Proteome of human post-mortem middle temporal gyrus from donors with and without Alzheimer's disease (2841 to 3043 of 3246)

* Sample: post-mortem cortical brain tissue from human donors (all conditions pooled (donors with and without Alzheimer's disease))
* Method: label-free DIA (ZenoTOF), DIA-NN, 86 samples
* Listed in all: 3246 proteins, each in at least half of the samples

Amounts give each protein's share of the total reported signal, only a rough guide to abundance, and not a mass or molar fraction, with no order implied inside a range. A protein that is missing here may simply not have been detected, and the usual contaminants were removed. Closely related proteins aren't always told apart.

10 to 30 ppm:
ATP-binding cassette sub-family F member 1 (ABCF1); Lysophosphatidylserine lipase ABHD12 (ABHD12); Medium-chain acyl-CoA ligase ACSF2, mitochondrial (ACSF2); Disintegrin and metalloproteinase domain-containing protein 11 (ADAM11); Adipose-secreted signaling protein (ADISSP); Aldehyde dehydrogenase family 16 member A1 (ALDH16A1); Delta-1-pyrroline-5-carboxylate synthase (ALDH18A1); N-acetylglucosamine-6-phosphate deacetylase (AMDHD2); Acidic leucine-rich nuclear phosphoprotein 32 family member B (ANP32B); Rho guanine nucleotide exchange factor 9 (ARHGEF9); Arylsulfatase B (ARSB); Autophagy protein 5 (ATG5); Bcl-2-like protein 2 (BCL2L2); BLOC-1-related complex subunit 7 (BORCS7); BRO1 domain-containing protein BROX (BROX); Protein C19orf12 (C19orf12); Complement C1q subcomponent subunit B (C1QB); Guanine nucleotide exchange factor C9orf72 (C9orf72); Calcium-binding protein 1 (CABP1); Calcium-dependent secretion activator 2 (CADPS2); Caveolae-associated protein 3 (CAVIN3); Coiled-coil domain-containing protein 90B, mitochondrial (CCDC90B); CDK5 regulatory subunit-associated protein 3 (CDK5RAP3); Phosphatidate cytidylyltransferase 2 (CDS2); Cadherin EGF LAG seven-pass G-type receptor 2 (CELSR2); Ceramide synthase 1 (CERS1); Centrin-2 (CETN2); Rab proteins geranylgeranyltransferase component A 1 (CHM); Clavesin-1 (CLVS1).
UMP-CMP kinase 2, mitochondrial (CMPK2); Collagen alpha-2(VI) chain (COL6A2); COMM domain-containing protein 10 (COMMD10); COMM domain-containing protein 7 (COMMD7); Ubiquinone biosynthesis O-methyltransferase, mitochondrial (COQ3); NADPH-dependent 3-demethoxyubiquinone 3-hydroxylase, mitochondrial (COQ7); Copine-8 (CPNE8); C-reactive protein (CRP); Casein kinase I isoform gamma-3 (CSNK1G3); Disheveled-associated activator of morphogenesis 1 (DAAM1); DDB1- and CUL4-associated factor 7 (DCAF7); Dynactin subunit 6 (DCTN6); Probable ATP-dependent RNA helicase DDX23 (DDX23); DENN domain-containing protein 4B (DENND4B); Disks large-associated protein 4 (DLGAP4); DnaJ homolog subfamily C member 5 (DNAJC5); Protein EFR3 homolog B (EFR3B); EH domain-containing protein 4 (EHD4); Eukaryotic translation initiation factor 1A, X-chromosomal (EIF1AX); Eukaryotic translation initiation factor 4 gamma 3 (EIF4G3); Eukaryotic translation initiation factor 5B (EIF5B); ELAV-like protein 4 (ELAVL4); Engulfment and cell motility protein 2 (ELMO2); Endoplasmic reticulum membrane protein complex subunit 7 (EMC7); Emerin (EMD); Transcription and mRNA export factor ENY2 (ENY2); Protein 4.1 (EPB41); Band 4.1-like protein 4B (EPB41L4B); Mammalian ependymin-related protein 1 (EPDR1).
Electron transfer flavoprotein regulatory factor 1 (ETFRF1); Protein FAM171B (FAM171B); RNA 2'-O-methyltransferase FBLL1 (FBLL1); L-fucose kinase (FCSK); Fibronectin (FN1); Protein farnesyltransferase subunit beta (FNTB); Ras GTPase-activating protein-binding protein 1 (G3BP1); Gamma-aminobutyric acid receptor subunit gamma-2 (GABRG2); Lysophospholipase D GDPD1 (GDPD1); Golgin subfamily A member 3 (GOLGA3); Gasdermin-E (GSDME); GSK3B-interacting protein (GSKIP); Glycogen [starch] synthase, muscle (GYS1); HBS1-like protein (HBS1L); Host cell factor 1 (HCFC1); Hydroxymethylglutaryl-CoA synthase, cytoplasmic (HMGCS1); Heterogeneous nuclear ribonucleoprotein L-like (HNRNPLL); Heterogeneous nuclear ribonucleoprotein U-like protein 1 (HNRNPUL1); Intercellular adhesion molecule 1 (ICAM1); Immunoglobulin kappa variable 2-28 (IGKV2-28); Insulin receptor substrate 2 (IRS2); Inter-alpha-trypsin inhibitor heavy chain H5 (ITIH5); Inosine triphosphate pyrophosphatase (ITPA); Inositol-trisphosphate 3-kinase B (ITPKB); Bifunctional peptidase and (3S)-lysyl hydroxylase JMJD7 (JMJD7); Serine beta-lactamase-like protein LACTB, mitochondrial (LACTB); Laminin subunit alpha-2 (LAMA2); Leucine-rich repeat-containing protein 73 (LRRC73); U6 snRNA-associated Sm-like protein LSm1 (LSM1).
U6 snRNA-associated Sm-like protein LSm2 (LSM2); LysM and putative peptidoglycan-binding domain-containing protein 1 (LYSMD1); Leucine zipper putative tumor suppressor 3 (LZTS3); Dual specificity mitogen-activated protein kinase kinase 7 (MAP2K7); Membrane-bound acylglycerophosphatidylinositol O-acyltransferase MBOAT7 (MBOAT7); Magnesium-dependent phosphatase 1 (MDP1); LRP chaperone MESD (MESD); Molybdenum cofactor biosynthesis protein 1 (MOCS1); Molybdopterin synthase sulfur carrier subunit (MOCS2); Mannosyl-oligosaccharide glucosidase (MOGS); Myosin phosphatase Rho-interacting protein (MPRIP); 3-mercaptopyruvate sulfurtransferase (MPST); Methylthioribose-1-phosphate isomerase (MRI1); Large ribosomal subunit protein uL18m (MRPL18); Large ribosomal subunit protein mL38 (MRPL38); Large ribosomal subunit protein mL41 (MRPL41); Large ribosomal subunit protein mL46 (MRPL46); Large ribosomal subunit protein mL50 (MRPL50); Ribosome-recycling factor, mitochondrial (MRRF); Protein LYRIC (MTDH); Serine/threonine-protein kinase mTOR (MTOR); Metaxin-3 (MTX3); Nicotinate phosphoribosyltransferase (NAPRT); Nuclear autoantigenic sperm protein (NASP); Acyl carrier protein, mitochondrial (NDUFAB1); Arginine-hydroxylase NDUFAF5, mitochondrial (NDUFAF5); Ribosome quality control complex subunit NEMF (NEMF); NHL repeat-containing protein 2 (NHLRC2); BOS complex subunit NOMO3 (NOMO3).
5'-nucleotidase (NT5E); N-terminal Xaa-Pro-Lys N-methyltransferase 1 (NTMT1); NUAK family SNF1-like kinase 1 (NUAK1); Olfactomedin-like protein 1 (OLFML1); 5-oxoprolinase (OPLAH); OTU domain-containing protein 7B (OTUD7B); Serine/threonine-protein kinase PAK 5 (PAK5); Alpha-parvin (PARVA); Protein PBDC1 (PBDC1); Pterin-4-alpha-carbinolamine dehydratase 2 (PCBD2); Protocadherin-7 (PCDH7); 28 kDa heat- and acid-stable phosphoprotein (PDAP1); Phosducin-like protein (PDCL); Pyruvate dehydrogenase phosphatase regulatory subunit, mitochondrial (PDPR); Phosphopentomutase (PGM2); Phytanoyl-CoA dioxygenase domain-containing protein 1 (PHYHD1); Phosphoinositide 3-kinase regulatory subunit 4 (PIK3R4); PITH domain-containing protein 1 (PITHD1); cAMP-dependent protein kinase inhibitor alpha (PKIA); Polymerase delta-interacting protein 2 (POLDIP2); Serum paraoxonase/arylesterase 2 (PON2); Protein phosphatase 1 regulatory subunit 1B (PPP1R1B); Serine/threonine-protein phosphatase 2A 55 kDa regulatory subunit B gamma isoform (PPP2R2C); Serine/threonine-protein phosphatase 2B catalytic subunit gamma isoform (PPP3CC); Serine/threonine-protein phosphatase 6 catalytic subunit (PPP6C); Proteasome activator complex subunit 3 (PSME3); Receptor-type tyrosine-protein phosphatase N2 (PTPRN2); Pumilio homolog 1 (PUM1); Ras-related protein Rab-2B (RAB2B).
Ras-related protein Rab-3B (RAB3B); Rab-like protein 2A (RABL2A); Ras-specific guanine nucleotide-releasing factor 2 (RASGRF2); Histone-binding protein RBBP7 (RBBP7); Retinol dehydrogenase 11 (RDH11); RalBP1-associated Eps domain-containing protein 1 (REPS1); Regulator of G-protein signaling 12 (RGS12); RILP-like protein 1 (RILPL1); Ribosomal L1 domain-containing protein 1 (RSL1D1); NAD(P)H oxidoreductase RTN4IP1, mitochondrial (RTN4IP1); Protein S100-A9 (S100A9); Sodium channel protein type 1 subunit alpha (SCN1A); Protein scribble homolog (SCRIB); Secernin-3 (SCRN3); Semaphorin-4D (SEMA4D); SERPINE1 mRNA-binding protein 1 (SERBP1); Serpin H1 (SERPINH1); Leucine-rich repeat protein SHOC-2 (SHOC2); Sedoheptulokinase (SHPK); Superkiller complex protein 2 (SKIC2); Band 3 anion transport protein (SLC4A1); Structural maintenance of chromosomes protein 1A (SMC1A); WD40 repeat-containing protein SMU1 (SMU1); Histone-lysine N-methyltransferase SMYD3 (SMYD3); SNARE-associated protein Snapin (SNAPIN); U5 small nuclear ribonucleoprotein 40 kDa protein (SNRNP40); U2 small nuclear ribonucleoprotein A' (SNRPA1); Small nuclear ribonucleoprotein F (SNRPF); Sorting nexin-32 (SNX32).
Signal peptidase complex subunit 2 (SPCS2); Spectrin alpha chain, erythrocytic 1 (SPTA1); AMSH-like protease (STAMBPL1); StAR-related lipid transfer protein 7, mitochondrial (STARD7); Stromal interaction molecule 1 (STIM1); Serine/threonine-protein kinase STK11 (STK11); STE20-related kinase adapter protein alpha (STRADA); Striatin-4 (STRN4); Sulfite oxidase, mitochondrial (SUOX); Synaptojanin-2-binding protein (SYNJ2BP); Synaptotagmin-5 (SYT5); Ribosome quality control complex subunit TCF25 (TCF25); Protein THEM6 (THEM6); Transmembrane emp24 domain-containing protein 7 (TMED7); Trimethyllysine dioxygenase, mitochondrial (TMLHE); DNA topoisomerase 2-beta (TOP2B); E3 ubiquitin-protein ligase TRIM32 (TRIM32); Hamartin (TSC1); Tetratricopeptide repeat protein 9A (TTC9); Ubiquitin-protein ligase E3A (UBE3A); Vacuolar protein sorting-associated protein 41 homolog (VPS41); Vitronectin (VTN); Actin-binding protein WASF2 (WASF2); WASH complex subunit 2C (WASHC2C); WD repeat domain phosphoinositide-interacting protein 4 (WDR45); WD repeat domain phosphoinositide-interacting protein 3 (WDR45B); Tyrosine--tRNA ligase, mitochondrial (YARS2); CAAX prenyl protease 1 homolog (ZMPSTE24); Protein ZNF365 (ZNF365).